## GLYMA_04G012400 (Usp domain-containing protein) in Glycine max

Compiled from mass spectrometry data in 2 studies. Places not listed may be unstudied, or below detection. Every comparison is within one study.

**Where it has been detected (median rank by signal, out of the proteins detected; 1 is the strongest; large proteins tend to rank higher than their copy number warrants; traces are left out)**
- leaf: #2700 of 7200 (1 study)
- root: #3400 of 5500 (1 study)

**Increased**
- roots including hypocotyl of 4-day-old soybean seedlings, cultivar Enrei; flooding (2 days) vs non-flooded, in wild type: 1.9x (n=3)
- roots including hypocotyl of 4-day-old soybean seedlings, flooding-tolerant mutant line; flooding (2 days) vs non-flooded, in mutant line: 1.6x (n=3)